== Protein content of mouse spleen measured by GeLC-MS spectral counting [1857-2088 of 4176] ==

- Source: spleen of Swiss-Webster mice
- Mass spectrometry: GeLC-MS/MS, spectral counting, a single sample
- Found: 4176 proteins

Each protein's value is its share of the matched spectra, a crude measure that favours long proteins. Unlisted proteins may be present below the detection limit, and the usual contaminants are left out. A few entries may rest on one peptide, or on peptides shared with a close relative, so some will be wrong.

{"rank": 1857, "gene": "Tbcel", "name": "Tubulin-specific chaperone cofactor E-like protein", "amount (%)": 0.012}
{"rank": 1858, "gene": "Commd3", "name": "COMM domain-containing protein 3", "amount (%)": 0.012}
{"rank": 1859, "gene": "Snx6", "name": "Sorting nexin-6", "amount (%)": 0.012}
{"rank": 1860, "gene": "Prrc1", "name": "Protein PRRC1", "amount (%)": 0.012}
{"rank": 1861, "gene": "Rfc5", "name": "Replication factor C subunit 5", "amount (%)": 0.012}
{"rank": 1862, "gene": "Inppl1", "name": "Phosphatidylinositol 3,4,5-trisphosphate 5-phosphatase 2", "amount (%)": 0.012}
{"rank": 1863, "gene": "Hibadh", "name": "3-hydroxyisobutyrate dehydrogenase, mitochondrial", "amount (%)": 0.012}
{"rank": 1864, "gene": "Osgep", "name": "tRNA N6-adenosine threonylcarbamoyltransferase", "amount (%)": 0.012}
{"rank": 1865, "gene": "Ehd3", "name": "EH domain-containing protein 3", "amount (%)": 0.012}
{"rank": 1866, "gene": "Gak", "name": "Cyclin-G-associated kinase", "amount (%)": 0.012}
{"rank": 1867, "gene": "Srpk1", "name": "SRSF protein kinase 1", "amount (%)": 0.012}
{"rank": 1868, "gene": "Tradd", "name": "Tumor necrosis factor receptor type 1-associated DEATH domain protein", "amount (%)": 0.012}
{"rank": 1869, "gene": "Hnrpll", "name": "Heterogeneous nuclear ribonucleoprotein L-like", "amount (%)": 0.012}
{"rank": 1870, "gene": "Pmpca", "name": "Mitochondrial-processing peptidase subunit alpha", "amount (%)": 0.012}
{"rank": 1871, "gene": "Pelp1", "name": "Proline-, glutamic acid- and leucine-rich protein 1", "amount (%)": 0.012}
{"rank": 1872, "gene": "Ero1l", "name": "ERO1-like protein alpha", "amount (%)": 0.012}
{"rank": 1873, "gene": "Dnajb1", "name": "DnaJ homolog subfamily B member 1", "amount (%)": 0.012}
{"rank": 1874, "gene": "Nudcd2", "name": "NudC domain-containing protein 2", "amount (%)": 0.012}
{"rank": 1875, "gene": "Rufy1", "name": "RUN and FYVE domain-containing protein 1", "amount (%)": 0.012}
{"rank": 1876, "gene": "Gale", "name": "UDP-glucose 4-epimerase", "amount (%)": 0.012}
{"rank": 1877, "gene": "Rab6", "name": "Ras-related protein Rab-6A", "amount (%)": 0.012}
{"rank": 1878, "gene": "Cops7a", "name": "COP9 signalosome complex subunit 7a", "amount (%)": 0.012}
{"rank": 1879, "gene": "Tomm22", "name": "Mitochondrial import receptor subunit TOM22 homolog", "amount (%)": 0.012}
{"rank": 1880, "gene": "Pank4", "name": "4'-phosphopantetheine phosphatase", "amount (%)": 0.012}
{"rank": 1881, "gene": "Tnks1bp1", "name": "182 kDa tankyrase-1-binding protein", "amount (%)": 0.012}
{"rank": 1882, "gene": "Unc45a", "name": "Protein unc-45 homolog A", "amount (%)": 0.012}
{"rank": 1883, "gene": "Ddx39", "name": "ATP-dependent RNA helicase DDX39", "amount (%)": 0.012}
{"rank": 1884, "gene": "Nat2", "name": "Arylamine N-acetyltransferase 2", "amount (%)": 0.012}
{"rank": 1885, "gene": "Gm10077", "name": "similar to ribosomal protein L36a", "amount (%)": 0.012}
{"rank": 1886, "gene": "Lrrc40", "name": "Leucine-rich repeat-containing protein 40", "amount (%)": 0.012}
{"rank": 1887, "gene": "1110037F02Rik", "name": "hypothetical protein LOC66185", "amount (%)": 0.012}
{"rank": 1888, "gene": "Ppp4r2", "name": "Serine/threonine-protein phosphatase 4 regulatory subunit 2", "amount (%)": 0.012}
{"rank": 1889, "gene": "Plekhf2", "name": "Pleckstrin homology domain-containing family F member 2", "amount (%)": 0.012}
{"rank": 1890, "gene": "Tnfaip8", "name": "Tumor necrosis factor alpha-induced protein 8", "amount (%)": 0.012}
{"rank": 1891, "gene": "Cugbp2", "name": "CUG-BP- and ETR-3-like factor 2", "amount (%)": 0.012}
{"rank": 1892, "gene": "Ptgr1", "name": "Prostaglandin reductase 1", "amount (%)": 0.012}
{"rank": 1893, "gene": "Gltp", "name": "Glycolipid transfer protein", "amount (%)": 0.012}
{"rank": 1894, "gene": "Agfg1", "name": "Arf-GAP domain and FG repeat-containing protein 1", "amount (%)": 0.012}
{"rank": 1895, "gene": "Heatr3", "name": "HEAT repeat-containing protein 3", "amount (%)": 0.012}
{"rank": 1896, "gene": "Acot7", "name": "Cytosolic acyl coenzyme A thioester hydrolase", "amount (%)": 0.012}
{"rank": 1897, "gene": "Tarsl2", "name": "Probable threonyl-tRNA synthetase 2, cytoplasmic", "amount (%)": 0.012}
{"rank": 1898, "gene": "Nae1", "name": "NEDD8-activating enzyme E1 regulatory subunit", "amount (%)": 0.012}
{"rank": 1899, "gene": "Rasa1", "name": "RAS p21 protein activator 1", "amount (%)": 0.012}
{"rank": 1900, "gene": "Cops3", "name": "COP9 signalosome complex subunit 3", "amount (%)": 0.012}
{"rank": 1901, "gene": "Gmppa", "name": "Mannose-1-phosphate guanylyltransferase regulatory subunit alpha", "amount (%)": 0.012}
{"rank": 1902, "gene": "Slc43a1", "name": "Large neutral amino acids transporter small subunit 3", "amount (%)": 0.012}
{"rank": 1903, "gene": "Nudt19", "name": "Acyl-coenzyme A diphosphatase NUDT19", "amount (%)": 0.012}
{"rank": 1904, "gene": "Asrgl1", "name": "Isoaspartyl peptidase/L-asparaginase", "amount (%)": 0.012}
{"rank": 1905, "gene": "BC017643", "name": "Uncharacterized protein C17orf62 homolog", "amount (%)": 0.012}
{"rank": 1906, "gene": "Ear3", "name": "Eosinophil cationic-type ribonuclease 3", "amount (%)": 0.012}
{"rank": 1907, "gene": "9030624J02Rik", "name": "UPF0505 protein C16orf62 homolog", "amount (%)": 0.012}
{"rank": 1908, "gene": "Bre", "name": "BRCA1-A complex subunit BRE", "amount (%)": 0.012}
{"rank": 1909, "gene": "Atg4b", "name": "Cysteine protease ATG4B", "amount (%)": 0.012}
{"rank": 1910, "gene": "Uchl4", "name": "Ubiquitin carboxyl-terminal hydrolase isozyme L4", "amount (%)": 0.012}
{"rank": 1911, "gene": "Ap1s1", "name": "AP-1 complex subunit sigma-1A", "amount (%)": 0.012}
{"rank": 1912, "gene": "Thoc4", "name": "THO complex subunit 4", "amount (%)": 0.012}
{"rank": 1913, "gene": "Pin1", "name": "Peptidyl-prolyl cis-trans isomerase NIMA-interacting 1", "amount (%)": 0.012}
{"rank": 1914, "gene": "Cops5", "name": "COP9 signalosome complex subunit 5", "amount (%)": 0.012}
{"rank": 1915, "gene": "Gm4963", "name": "similar to ribosomal protein S25", "amount (%)": 0.012}
{"rank": 1916, "gene": "Rab8b", "name": "Ras-related protein Rab-8B", "amount (%)": 0.012}
{"rank": 1917, "gene": "Gm9835", "name": "similar to Chain A, Crystal Structure Of Glia Maturation Factor-Gamma (Gmfg) From Mus Musculus At 1.50 A Resolution", "amount (%)": 0.012}
{"rank": 1918, "gene": "Puf60", "name": "Poly(U)-binding-splicing factor PUF60", "amount (%)": 0.012}
{"rank": 1919, "gene": "Sel1l", "name": "Protein sel-1 homolog 1", "amount (%)": 0.012}
{"rank": 1920, "gene": "Mecr", "name": "Enoyl-[acyl-carrier-protein] reductase, mitochondrial", "amount (%)": 0.012}
{"rank": 1921, "gene": "Wnk1", "name": "Serine/threonine-protein kinase WNK1", "amount (%)": 0.012}
{"rank": 1922, "gene": "Pcyt1a", "name": "Choline-phosphate cytidylyltransferase A", "amount (%)": 0.012}
{"rank": 1923, "gene": "Sec11a", "name": "Signal peptidase complex catalytic subunit SEC11A", "amount (%)": 0.012}
{"rank": 1924, "gene": "Gnal1", "name": "Guanine nucleotide-binding protein-like 1", "amount (%)": 0.012}
{"rank": 1925, "gene": "Lzic", "name": "Protein LZIC", "amount (%)": 0.012}
{"rank": 1926, "gene": "Dpm1", "name": "Dolichol-phosphate mannosyltransferase subunit 1", "amount (%)": 0.012}
{"rank": 1927, "gene": "Rprd1b", "name": "Regulation of nuclear pre-mRNA domain-containing protein 1B", "amount (%)": 0.012}
{"rank": 1928, "gene": "Uqcrfs1", "name": "Cytochrome b-c1 complex subunit Rieske, mitochondrial", "amount (%)": 0.012}
{"rank": 1929, "gene": "Ifi35", "name": "Interferon-induced 35 kDa protein homolog", "amount (%)": 0.012}
{"rank": 1930, "gene": "Hexa", "name": "Beta-hexosaminidase subunit alpha", "amount (%)": 0.012}
{"rank": 1931, "gene": "Dpp9", "name": "Dipeptidyl peptidase 9", "amount (%)": 0.012}
{"rank": 1932, "gene": "Chmp4b", "name": "Charged multivesicular body protein 4b", "amount (%)": 0.012}
{"rank": 1933, "gene": "Cdipt", "name": "CDP-diacylglycerol--inositol 3-phosphatidyltransferase", "amount (%)": 0.012}
{"rank": 1934, "gene": "Pitpnm1", "name": "Membrane-associated phosphatidylinositol transfer protein 1", "amount (%)": 0.012}
{"rank": 1935, "gene": "Gimap9", "name": "GTPase IMAP family member 9", "amount (%)": 0.012}
{"rank": 1936, "gene": "Wdfy3", "name": "WD repeat and FYVE domain-containing protein 3", "amount (%)": 0.012}
{"rank": 1937, "gene": "Lrrc20", "name": "Leucine-rich repeat-containing protein 20", "amount (%)": 0.012}
{"rank": 1938, "gene": "Abcb7", "name": "Iron-sulfur clusters transporter ABCB7, mitochondrial", "amount (%)": 0.012}
{"rank": 1939, "gene": "Nucb2", "name": "Nucleobindin-2", "amount (%)": 0.012}
{"rank": 1940, "gene": "Ube2n", "name": "Ubiquitin-conjugating enzyme E2 N", "amount (%)": 0.012}
{"rank": 1941, "gene": "Nmt2", "name": "Glycylpeptide N-tetradecanoyltransferase 2", "amount (%)": 0.012}
{"rank": 1942, "gene": "Nudt3", "name": "Diphosphoinositol polyphosphate phosphohydrolase 1", "amount (%)": 0.012}
{"rank": 1943, "gene": "Eif4e", "name": "Eukaryotic translation initiation factor 4E", "amount (%)": 0.012}
{"rank": 1944, "gene": "Tmem43", "name": "Transmembrane protein 43", "amount (%)": 0.012}
{"rank": 1945, "gene": "Ttc35", "name": "Tetratricopeptide repeat protein 35", "amount (%)": 0.012}
{"rank": 1946, "gene": "Dhrs11", "name": "Dehydrogenase/reductase SDR family member 11", "amount (%)": 0.012}
{"rank": 1947, "gene": "Rpl11", "name": "Large ribosomal subunit protein uL5", "amount (%)": 0.012}
{"rank": 1948, "gene": "A230051G13Rik", "name": "Putative transferase C1orf69 homolog, mitochondrial", "amount (%)": 0.012}
{"rank": 1949, "gene": "Ankrd17", "name": "Ankyrin repeat domain-containing protein 17", "amount (%)": 0.012}
{"rank": 1950, "gene": "Tbc1d17", "name": "TBC1 domain family member 17", "amount (%)": 0.012}
{"rank": 1951, "gene": "Crebbp", "name": "Histone lysine acetyltransferase CREBBP", "amount (%)": 0.012}
{"rank": 1952, "gene": "Copz1", "name": "Coatomer subunit zeta-1", "amount (%)": 0.012}
{"rank": 1953, "gene": "Fkbp5", "name": "Peptidyl-prolyl cis-trans isomerase FKBP5", "amount (%)": 0.012}
{"rank": 1954, "gene": "Gsdmd", "name": "Gasdermin-D", "amount (%)": 0.012}
{"rank": 1955, "gene": "U2af2", "name": "Splicing factor U2AF 65 kDa subunit", "amount (%)": 0.012}
{"rank": 1956, "gene": "Mpeg1", "name": "Macrophage-expressed gene 1 protein", "amount (%)": 0.012}
{"rank": 1957, "gene": "Rbm12", "name": "RNA-binding protein 12", "amount (%)": 0.012}
{"rank": 1958, "gene": "Zfp259", "name": "Zinc finger protein ZPR1", "amount (%)": 0.012}
{"rank": 1959, "gene": "Sp100", "name": "Nuclear autoantigen Sp-100", "amount (%)": 0.012}
{"rank": 1960, "gene": "Cd79a", "name": "B-cell antigen receptor complex-associated protein alpha chain", "amount (%)": 0.012}
{"rank": 1961, "gene": "BC013712", "name": "Induced by contact to basement membrane 1 protein homolog", "amount (%)": 0.012}
{"rank": 1962, "gene": "Gimap7", "name": "GTPase, IMAP family member 7", "amount (%)": 0.012}
{"rank": 1963, "gene": "Tial1", "name": "Nucleolysin TIAR", "amount (%)": 0.012}
{"rank": 1964, "gene": "Nsbp1", "name": "Nucleosome-binding protein 1", "amount (%)": 0.012}
{"rank": 1965, "gene": "Sh3glb1", "name": "Endophilin-B1", "amount (%)": 0.012}
{"rank": 1966, "gene": "Arf4", "name": "ADP-ribosylation factor 4", "amount (%)": 0.011}
{"rank": 1967, "gene": "Ptgr2", "name": "Prostaglandin reductase 2", "amount (%)": 0.011}
{"rank": 1968, "gene": "Dnajb4", "name": "DnaJ homolog subfamily B member 4", "amount (%)": 0.011}
{"rank": 1969, "gene": "Acsl4", "name": "Long-chain-fatty-acid--CoA ligase 4", "amount (%)": 0.011}
{"rank": 1970, "gene": "Twf1", "name": "Twinfilin-1", "amount (%)": 0.011}
{"rank": 1971, "gene": "Txlna", "name": "Alpha-taxilin", "amount (%)": 0.011}
{"rank": 1972, "gene": "Abhd12", "name": "Lysophosphatidylserine lipase ABHD12", "amount (%)": 0.011}
{"rank": 1973, "gene": "2310005E10Rik", "name": "aldo-keto reductase family 1, member B10", "amount (%)": 0.011}
{"rank": 1974, "gene": "Echdc1", "name": "Ethylmalonyl-CoA decarboxylase", "amount (%)": 0.011}
{"rank": 1975, "gene": "Mtr", "name": "Methionine synthase", "amount (%)": 0.011}
{"rank": 1976, "gene": "Ppp1ca", "name": "Serine/threonine-protein phosphatase PP1-alpha catalytic subunit", "amount (%)": 0.011}
{"rank": 1977, "gene": "Cdkn2aip", "name": "CDKN2A-interacting protein", "amount (%)": 0.011}
{"rank": 1978, "gene": "Gsk3b", "name": "Glycogen synthase kinase-3 beta", "amount (%)": 0.011}
{"rank": 1979, "gene": "Ppp1r14a", "name": "Protein phosphatase 1 regulatory subunit 14A", "amount (%)": 0.011}
{"rank": 1980, "gene": "Dctn3", "name": "Dynactin subunit 3", "amount (%)": 0.011}
{"rank": 1981, "gene": "Pkn2", "name": "Serine/threonine-protein kinase N2", "amount (%)": 0.011}
{"rank": 1982, "gene": "Ssr1", "name": "Translocon-associated protein subunit alpha", "amount (%)": 0.011}
{"rank": 1983, "gene": "LOC100046684", "name": "ES1 protein homolog, mitochondrial", "amount (%)": 0.011}
{"rank": 1984, "gene": "Prkcc", "name": "Protein kinase C gamma type", "amount (%)": 0.011}
{"rank": 1985, "gene": "Pold2", "name": "DNA polymerase delta subunit 2", "amount (%)": 0.011}
{"rank": 1986, "gene": "Prpsap1", "name": "Phosphoribosyl pyrophosphate synthase-associated protein 1", "amount (%)": 0.011}
{"rank": 1987, "gene": "Mtap1s", "name": "Microtubule-associated protein 1S", "amount (%)": 0.011}
{"rank": 1988, "gene": "Bdh1", "name": "D-beta-hydroxybutyrate dehydrogenase, mitochondrial", "amount (%)": 0.011}
{"rank": 1989, "gene": "Atp2b2", "name": "Plasma membrane calcium-transporting ATPase 2", "amount (%)": 0.011}
{"rank": 1990, "gene": "Papss1", "name": "Bifunctional 3'-phosphoadenosine 5'-phosphosulfate synthase 1", "amount (%)": 0.011}
{"rank": 1991, "gene": "Casp6", "name": "Caspase-6", "amount (%)": 0.011}
{"rank": 1992, "gene": "Cpsf2", "name": "Cleavage and polyadenylation specificity factor subunit 2", "amount (%)": 0.011}
{"rank": 1993, "gene": "Nln", "name": "Neurolysin, mitochondrial", "amount (%)": 0.011}
{"rank": 1994, "gene": "Exoc2", "name": "Exocyst complex component 2", "amount (%)": 0.011}
{"rank": 1995, "gene": "Hmgb1l", "name": "", "amount (%)": 0.011}
{"rank": 1996, "gene": "Pacs1", "name": "Phosphofurin acidic cluster sorting protein 1", "amount (%)": 0.011}
{"rank": 1997, "gene": "Prkacb", "name": "cAMP-dependent protein kinase catalytic subunit beta", "amount (%)": 0.011}
{"rank": 1998, "gene": "LOC100048066", "name": "THUMP domain-containing protein 1", "amount (%)": 0.011}
{"rank": 1999, "gene": "Arhgef7", "name": "Rho guanine nucleotide exchange factor 7", "amount (%)": 0.011}
{"rank": 2000, "gene": "Gstm1", "name": "Glutathione S-transferase Mu 1", "amount (%)": 0.011}
{"rank": 2001, "gene": "Stxbp3a", "name": "Syntaxin-binding protein 3", "amount (%)": 0.011}
{"rank": 2002, "gene": "Wdr26", "name": "WD repeat-containing protein 26", "amount (%)": 0.011}
{"rank": 2003, "gene": "Gm9816", "name": "similar to G protein pathway suppressor 1", "amount (%)": 0.011}
{"rank": 2004, "gene": "Tmem173", "name": "Transmembrane protein 173", "amount (%)": 0.011}
{"rank": 2005, "gene": "Tgfb1i1", "name": "Transforming growth factor beta-1-induced transcript 1 protein", "amount (%)": 0.011}
{"rank": 2006, "gene": "Sash3", "name": "SAM and SH3 domain-containing protein 3", "amount (%)": 0.011}
{"rank": 2007, "gene": "Csf1r", "name": "Macrophage colony-stimulating factor 1 receptor", "amount (%)": 0.011}
{"rank": 2008, "gene": "Rpl22l1", "name": "Ribosomal protein eL22-like 1", "amount (%)": 0.011}
{"rank": 2009, "gene": "LOC100044135", "name": "APAF1-interacting protein", "amount (%)": 0.011}
{"rank": 2010, "gene": "Nlrx1", "name": "NLR family member X1", "amount (%)": 0.011}
{"rank": 2011, "gene": "Rhot1", "name": "Mitochondrial Rho GTPase 1", "amount (%)": 0.011}
{"rank": 2012, "gene": "Commd2", "name": "COMM domain-containing protein 2", "amount (%)": 0.011}
{"rank": 2013, "gene": "Strbp", "name": "Spermatid perinuclear RNA-binding protein", "amount (%)": 0.011}
{"rank": 2014, "gene": "Hsd11b1", "name": "11-beta-hydroxysteroid dehydrogenase 1", "amount (%)": 0.011}
{"rank": 2015, "gene": "Acp6", "name": "Lysophosphatidic acid phosphatase type 6", "amount (%)": 0.011}
{"rank": 2016, "gene": "Eif2b4", "name": "Translation initiation factor eIF2B subunit delta", "amount (%)": 0.011}
{"rank": 2017, "gene": "Gimap1", "name": "GTPase IMAP family member 1", "amount (%)": 0.011}
{"rank": 2018, "gene": "Pgm1", "name": "Phosphoglucomutase-1", "amount (%)": 0.011}
{"rank": 2019, "gene": "Cryl1", "name": "Lambda-crystallin homolog", "amount (%)": 0.011}
{"rank": 2020, "gene": "Exoc5", "name": "Exocyst complex component 5", "amount (%)": 0.011}
{"rank": 2021, "gene": "Gyg", "name": "Glycogenin-1", "amount (%)": 0.011}
{"rank": 2022, "gene": "Ilvbl", "name": "2-hydroxyacyl-CoA lyase 2", "amount (%)": 0.011}
{"rank": 2023, "gene": "Lancl2", "name": "LanC-like protein 2", "amount (%)": 0.011}
{"rank": 2024, "gene": "Gm15435", "name": "60S ribosomal protein L28", "amount (%)": 0.011}
{"rank": 2025, "gene": "Aldh7a1", "name": "Alpha-aminoadipic semialdehyde dehydrogenase", "amount (%)": 0.011}
{"rank": 2026, "gene": "Pgrmc2", "name": "Membrane-associated progesterone receptor component 2", "amount (%)": 0.011}
{"rank": 2027, "gene": "Ddah2", "name": "Putative hydrolase DDAH2", "amount (%)": 0.011}
{"rank": 2028, "gene": "Scp2", "name": "Sterol carrier protein 2", "amount (%)": 0.011}
{"rank": 2029, "gene": "Pak1ip1", "name": "p21-activated protein kinase-interacting protein 1", "amount (%)": 0.011}
{"rank": 2030, "gene": "Ncapg2", "name": "Condensin-2 complex subunit G2", "amount (%)": 0.011}
{"rank": 2031, "gene": "Mre11a", "name": "Double-strand break repair protein MRE11A", "amount (%)": 0.011}
{"rank": 2032, "gene": "Ppif", "name": "Peptidyl-prolyl cis-trans isomerase F, mitochondrial", "amount (%)": 0.011}
{"rank": 2033, "gene": "Pnlip", "name": "Pancreatic triacylglycerol lipase", "amount (%)": 0.011}
{"rank": 2034, "gene": "Zcchc11", "name": "Zinc finger, CCHC domain containing 11", "amount (%)": 0.011}
{"rank": 2035, "gene": "Nif3l1", "name": "NIF3-like protein 1", "amount (%)": 0.011}
{"rank": 2036, "gene": "Sdhc", "name": "Succinate dehydrogenase cytochrome b560 subunit, mitochondrial", "amount (%)": 0.011}
{"rank": 2037, "gene": "Polr1a", "name": "DNA-directed RNA polymerase I subunit RPA1", "amount (%)": 0.011}
{"rank": 2038, "gene": "Gnaq", "name": "Guanine nucleotide-binding protein G(q) subunit alpha", "amount (%)": 0.011}
{"rank": 2039, "gene": "Tbk1", "name": "Serine/threonine-protein kinase TBK1", "amount (%)": 0.011}
{"rank": 2040, "gene": "Exoc6", "name": "Exocyst complex component 6", "amount (%)": 0.011}
{"rank": 2041, "gene": "Ptp4a2", "name": "Protein tyrosine phosphatase type IVA 2", "amount (%)": 0.011}
{"rank": 2042, "gene": "Pip4k2a", "name": "Phosphatidylinositol 5-phosphate 4-kinase type-2 alpha", "amount (%)": 0.011}
{"rank": 2043, "gene": "Lcn2", "name": "Neutrophil gelatinase-associated lipocalin", "amount (%)": 0.011}
{"rank": 2044, "gene": "A430107D22Rik", "name": "RAS protein activator like-3", "amount (%)": 0.011}
{"rank": 2045, "gene": "Ppp2r5c", "name": "Serine/threonine-protein phosphatase 2A 56 kDa regulatory subunit gamma isoform", "amount (%)": 0.011}
{"rank": 2046, "gene": "LOC100044829", "name": "rRNA 2'-O-methyltransferase fibrillarin", "amount (%)": 0.011}
{"rank": 2047, "gene": "Akr1c13", "name": "Aldo-keto reductase family 1 member C13", "amount (%)": 0.011}
{"rank": 2048, "gene": "Ak1", "name": "Adenylate kinase isoenzyme 1", "amount (%)": 0.011}
{"rank": 2049, "gene": "Pappa2", "name": "Protein CREG1", "amount (%)": 0.011}
{"rank": 2050, "gene": "Pla2g4a", "name": "Cytosolic phospholipase A2", "amount (%)": 0.011}
{"rank": 2051, "gene": "Treml1", "name": "Trem-like transcript 1 protein", "amount (%)": 0.011}
{"rank": 2052, "gene": "Nup62", "name": "Nuclear pore glycoprotein p62", "amount (%)": 0.011}
{"rank": 2053, "gene": "Carkd", "name": "Carbohydrate kinase domain-containing protein", "amount (%)": 0.011}
{"rank": 2054, "gene": "Rab4b", "name": "Ras-related protein Rab-4B", "amount (%)": 0.011}
{"rank": 2055, "gene": "Hp1bp3", "name": "Heterochromatin protein 1-binding protein 3", "amount (%)": 0.011}
{"rank": 2056, "gene": "Hmgcl", "name": "Hydroxymethylglutaryl-CoA lyase, mitochondrial", "amount (%)": 0.011}
{"rank": 2057, "gene": "Mboat7", "name": "Membrane-bound acylglycerophosphatidylinositol O-acyltransferase MBOAT7", "amount (%)": 0.011}
{"rank": 2058, "gene": "Brcc3", "name": "Lys-63-specific deubiquitinase BRCC36", "amount (%)": 0.011}
{"rank": 2059, "gene": "Dkc1", "name": "H/ACA ribonucleoprotein complex subunit DKC1", "amount (%)": 0.011}
{"rank": 2060, "gene": "Anapc5", "name": "Anaphase-promoting complex subunit 5", "amount (%)": 0.011}
{"rank": 2061, "gene": "Bcap31", "name": "B-cell receptor-associated protein 31", "amount (%)": 0.011}
{"rank": 2062, "gene": "Exoc7", "name": "Exocyst complex component 7", "amount (%)": 0.011}
{"rank": 2063, "gene": "Hspa14", "name": "Heat shock 70 kDa protein 14", "amount (%)": 0.011}
{"rank": 2064, "gene": "Sacs", "name": "Sacsin", "amount (%)": 0.011}
{"rank": 2065, "gene": "Clca4", "name": "chloride channel calcium activated 4", "amount (%)": 0.011}
{"rank": 2066, "gene": "Samm50", "name": "Sorting and assembly machinery component 50 homolog", "amount (%)": 0.011}
{"rank": 2067, "gene": "Pola2", "name": "DNA polymerase alpha subunit B", "amount (%)": 0.011}
{"rank": 2068, "gene": "Ttc15", "name": "Tetratricopeptide repeat protein 15", "amount (%)": 0.011}
{"rank": 2069, "gene": "Ddx17", "name": "Probable ATP-dependent RNA helicase DDX17", "amount (%)": 0.011}
{"rank": 2070, "gene": "Sirt2", "name": "NAD-dependent protein deacetylase sirtuin-2", "amount (%)": 0.011}
{"rank": 2071, "gene": "Erbb2ip", "name": "Protein LAP2", "amount (%)": 0.011}
{"rank": 2072, "gene": "Ctrb1", "name": "Chymotrypsinogen B", "amount (%)": 0.011}
{"rank": 2073, "gene": "Edf1", "name": "Endothelial differentiation-related factor 1", "amount (%)": 0.011}
{"rank": 2074, "gene": "Pgrmc1", "name": "Membrane-associated progesterone receptor component 1", "amount (%)": 0.011}
{"rank": 2075, "gene": "Ctps2", "name": "CTP synthase 2", "amount (%)": 0.011}
{"rank": 2076, "gene": "Skap2", "name": "Src kinase-associated phosphoprotein 2", "amount (%)": 0.011}
{"rank": 2077, "gene": "Parvg", "name": "Gamma-parvin", "amount (%)": 0.011}
{"rank": 2078, "gene": "Mpi", "name": "Mannose-6-phosphate isomerase", "amount (%)": 0.011}
{"rank": 2079, "gene": "Sema4d", "name": "Semaphorin-4D", "amount (%)": 0.011}
{"rank": 2080, "gene": "Prpf31", "name": "U4/U6 small nuclear ribonucleoprotein Prp31", "amount (%)": 0.01}
{"rank": 2081, "gene": "Cbl", "name": "E3 ubiquitin-protein ligase CBL", "amount (%)": 0.01}
{"rank": 2082, "gene": "Pip4k2b", "name": "Phosphatidylinositol 5-phosphate 4-kinase type-2 beta", "amount (%)": 0.01}
{"rank": 2083, "gene": "Lgals3", "name": "Galectin-3", "amount (%)": 0.01}
{"rank": 2084, "gene": "LOC100046567", "name": "Transmembrane emp24 domain-containing protein 5", "amount (%)": 0.01}
{"rank": 2085, "gene": "Hsd17b11", "name": "Estradiol 17-beta-dehydrogenase 11", "amount (%)": 0.01}
{"rank": 2086, "gene": "Cdk6", "name": "Cyclin-dependent kinase 6", "amount (%)": 0.01}
{"rank": 2087, "gene": "Ttbk2", "name": "Tau-tubulin kinase 2", "amount (%)": 0.01}
{"rank": 2088, "gene": "Strn3", "name": "Striatin-3", "amount (%)": 0.01}